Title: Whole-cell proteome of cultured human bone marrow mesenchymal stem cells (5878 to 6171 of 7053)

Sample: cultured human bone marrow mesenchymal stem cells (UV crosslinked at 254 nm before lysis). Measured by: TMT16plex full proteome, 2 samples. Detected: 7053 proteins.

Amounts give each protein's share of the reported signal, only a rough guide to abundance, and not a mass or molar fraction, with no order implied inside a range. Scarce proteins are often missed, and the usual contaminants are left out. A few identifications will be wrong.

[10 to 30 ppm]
A0A087WV81 – Mannose-P-dolichol utilization defect 1 protein
AAGAB
ABAT
ACP6
ACTL8
ACYP2
ADAM12
ADCY9
ADGRA3
AEBP2
AGA
AHR
ALKBH1
ANK1
ANKRD11
ANTXR1
ATF6B
ATP5PF
ATRIP
ATXN1L
AZI2
B4GALT4
BAK1
BBS2
BCL2L1
BCL2L2
BCL7A
BRAP
BRMS1L
BTBD1
C15orf41
C2CD2L
C2orf76
C5orf22
CA13
CACHD1
CASP2
CBLL1
CBX2
CCDC12
CCDC158
CCDC77
CCNL1
CCNYL1
CCP110
CDAN1
CDC25B
CDCA7L
CDKN2A
CENPS
CEP78
CFAP410
CFAP97
CGN
CKAP2L
CKMT1A
CLEC3B
CLTB
CMC2
CNNM3
COBLL1
COQ3
COQ6
COQ7
COX20
CRLF3
CTDSP1
CUEDC2
CYBRD1
CYP1B1
CYTH3
DCAF16
DCAF5
DCTN5
DCUN1D4
DDHD2
DENND4B
DGKZ
DIS3L
DNAL1
DPY19L1
DPY19L3
DYNC2I2
EIF2AK1
ELOVL5
EMC6
ENTPD6
ERCC6
EXOG
EYA3
FAM8A1
FBXO21
FBXO42
FEM1C
FGFR1
FKBPL
FKRP
FMN1
FMO3
FOSL1
FOXJ3
FOXRED2
FRA10AC1
FYN
FZD6
GABARAPL1
GARRE1
GATAD1
GDE1
GLI2
GMFG
GNG2
GNPTAB
GPANK1
GPAT3
GPAT4
GPR107
GREM1
GSTA4
GTF2H2
GTF2H2C
GTPBP3
H3BN98
H7C0S8
HAUS8
HDDC3
HJURP
HLA-E
HMCN1
HMGN3
HMGN5
HOMER2
ICAM1
IFRD2
IFT56
IRF9
JADE2
JMJD4
JUND
KATNAL1
KIAA1191
KLHL9
LIAS
LIMD2
LPCAT4
LRRC14
LRRC42
LSM8
LUC7L
LZTR1
M0R2C6
MALSU1
MAML1
MAN2C1
MAP2K5
MAPK13
MARVELD1
MBNL1
MDFIC
MED26
MINDY4
MIS18BP1
MMS22L
MON1B
MPP2
MRPL35
MTA3
MTF2
MTFR1
MXRA5
MYO9A
NAGLU
NBR1
NDFIP1
NFXL1
NGRN
NQO2
NRF1
NSMCE1
NUDT3
OARD1
OAS2
ORMDL2
OSCP1
OSGEPL1
OTUD5
PAN3
PANK2
PBLD
PER1
PEX13
PFKFB3
PLPP6
PNKD
PNPLA2
POLR3G
POMGNT2
PRKAR2B
PRR12
PRUNE1
PTBP2
PTGIS
PTPRJ
PXMP2
PXMP4
PYGO1
R3HCC1
RAB11B
RAD51
RASSF3
RBMX2
RECQL4
RELL1
RETREG2
RNF10
RNF167
RNF169
RPGR
RPS6KB2
RTTN
SAMD9L
SCARF2
SECISBP2L
SEMA4C
SEPT6
SERF2
SERPINB9
SESN1
SHQ1
SHTN1
SIK2
SLC25A44
SLC25A51
SLC30A6
SLC35G1
SLC39A10
SLFN11
SNAPC1
SPRYD3
SSR3
ST3GAL1
STARD10
SUFU
SUPT20H
SYT11
TAF6L
TERF1
THEM4
TMED1
TMEM106A
TMEM160
TMEM167B
TMEM184B
TMEM39A
TMUB2
TNIK
TPRG1L
TRAF6
TRDMT1
TRIM41
TRMT10A
TRUB2
TSC22D1
TSSC1
TTC12
TTC14
TTC7B
TUBA8
UBAP1
UBE3B
UIMC1
UPP1
USF2
USP1
UXT
VAMP4
WDCP
WDR59
ZBED1
ZBTB1
ZFC3H1
ZFHX4
ZFYVE26
ZFYVE9
ZHX2
ZNF217
ZNF579
ZNF593
ZNF639
ZNF691
ZNHIT2
ZWINT
ZYG11B
ZZZ3